# Rattus norvegicus PTPRF interacting protein alpha 2 (Ppfia2)

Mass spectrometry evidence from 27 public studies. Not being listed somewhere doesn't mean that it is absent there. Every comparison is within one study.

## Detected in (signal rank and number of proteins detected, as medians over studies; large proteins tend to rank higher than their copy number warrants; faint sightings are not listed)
- nucleus accumbens: #620 of 5900 (2 studies, 480 to 760)
- cortical neurons: #730 of 4700 (1 study)
- medial prefrontal cortex: #880 of 4500 (1 study)
- cerebellum molecular layer: #1100 of 5100 (1 study)
- medial amygdala: #1100 of 4500 (1 study)
- hippocampus: #1100 of 4400 (9 studies, middle half 870 to 1900)
- neurointermediate lobe of pituitary: #1700 of 7400 (2 studies, 1400 to 2000)
- cerebellar white matter: #1700 of 4900 (1 study)
- frontal cortex: #2000 of 5800 (2 studies, 1800 to 2200)
- neocortex: #1500 of 3300 (1 study)
- spinal cord: #2200 of 6700 (2 studies, 2200 to 2300)
- cerebral cortex: #1800 of 3900 (1 study)
- brain: #2000 of 3900 (3 studies, 1800 to 2100)
- cultured neuronal cells: #2700 of 6300 (1 study)
- bone marrow mesenchymal stromal cells: #3500 of 7300 (1 study)

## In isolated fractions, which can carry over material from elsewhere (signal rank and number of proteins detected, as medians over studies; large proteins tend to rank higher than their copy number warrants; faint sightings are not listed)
- hippocampus, synaptoneurosomes: #1000 of 3800 (1 study)
- frontal cortex, synaptosomes: #1600 of 6700 (1 study)

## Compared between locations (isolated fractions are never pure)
- Rattus norvegicus INS-1E cells | nucleus vs total lysate | 4.9x higher (n=3)